Bos taurus Structural maintenance of chromosomes protein 1A (SMC1A)

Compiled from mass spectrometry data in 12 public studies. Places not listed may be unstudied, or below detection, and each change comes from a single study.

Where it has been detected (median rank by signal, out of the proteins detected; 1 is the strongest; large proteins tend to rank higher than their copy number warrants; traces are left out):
arcuate nucleus: #420 of 4300 (1 study)
MDBK cells: #490 of 3100 (1 study)
MDBK cells (Bos taurus with Caprine alphaherpesvirus 1): #520 of 3100 (1 study)
testis: #910 of 4400 (1 study)
anterior pituitary: #1000 of 3800 (1 study)
rumen epithelium: #1200 of 3000 (1 study)
blastocyst: #1100 of 2200 (2 studies, 780 to 1400)
cumulus cells: #1200 of 2100 (1 study)
myoblasts: #2000 of 4800 (1 study)
kidney: #2400 of 5200 (1 study)

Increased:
blastocyst vs 8-12 cell stage — pools of 4 in vivo-developed embryos from Holstein donor cows — quantified only in blastocyst (n=4)

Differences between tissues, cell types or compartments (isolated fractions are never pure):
endometrium vs oviduct — Bos taurus decellularized extracellular matrix — 2× higher (n=10)